## Isoleucyl-isoleucine

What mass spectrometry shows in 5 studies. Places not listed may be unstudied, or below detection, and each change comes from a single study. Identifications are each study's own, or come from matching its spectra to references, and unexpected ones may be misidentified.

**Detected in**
- inflorescence (Arabidopsis thaliana): 1 study
- leaf (Arabidopsis thaliana): 1 study
- root (Arabidopsis thaliana): 1 study
- blood plasma (Bos taurus): 1 study
- uterine fluid (Bos taurus): 1 study
- blood plasma (Homo sapiens): 1 study
- cerebellum (Homo sapiens): 1 study
- inferior temporal gyrus (Homo sapiens): 1 study

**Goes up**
- uterine fluid of Holstein dairy cows | cows with metritis vs matched cows without metritis, on the day of metritis diagnosis | 5.5-fold (n=52)